== LOC610636 (Tubulin alpha chain) in Canis lupus ==

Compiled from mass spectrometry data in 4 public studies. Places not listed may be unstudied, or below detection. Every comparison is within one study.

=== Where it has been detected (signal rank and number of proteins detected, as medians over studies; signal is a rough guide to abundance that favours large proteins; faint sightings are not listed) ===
endothelial colony-forming cells — #12 of 7200 (1 study)
mammary tumor — #26 of 2000 (1 study)
mammary gland stroma — #21 of 160 (1 study)

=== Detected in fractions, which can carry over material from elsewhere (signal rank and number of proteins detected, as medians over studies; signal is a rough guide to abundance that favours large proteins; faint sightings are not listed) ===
dog uterine stromal cells, extracellular vesicles — #75 of 2200 (1 study)